Danio rerio bxdc2, Ribosome biogenesis protein BRX1 homolog

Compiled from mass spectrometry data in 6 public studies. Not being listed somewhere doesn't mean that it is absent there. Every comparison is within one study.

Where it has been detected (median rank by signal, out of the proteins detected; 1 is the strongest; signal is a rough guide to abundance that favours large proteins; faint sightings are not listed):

PAC2 cells	#1200 of 6400 (1 study)
liver	#1000 of 5200 (1 study)
larva	#1600 of 6000 (1 study)
larval trunk	#2000 of 5700 (1 study)
embryo	#2500 of 7700 (1 study)
ventricle	#3400 of 5000 (1 study)

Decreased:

day 18 (early stationary phase) vs day 7 (mid-exponential phase) [zebrafish PAC2 embryonic cell line cultured cells]: 1.5× (n=3)